== DEAD-box helicase 5 (DDX5), Chlorocebus sabaeus ==

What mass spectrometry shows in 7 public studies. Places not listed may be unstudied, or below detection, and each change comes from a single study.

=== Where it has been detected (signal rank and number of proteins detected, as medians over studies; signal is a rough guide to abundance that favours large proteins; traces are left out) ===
COS-7 cells; rank 72 of 7900 (1 study)
Vero E6 cells; rank 200 of 5100 (2 studies, 180 to 220)
Vero E6 cells (Chlorocebus sabaeus with Severe acute respiratory syndrome coronavirus 2); rank 190 of 2900 (6 studies, 160 to 200)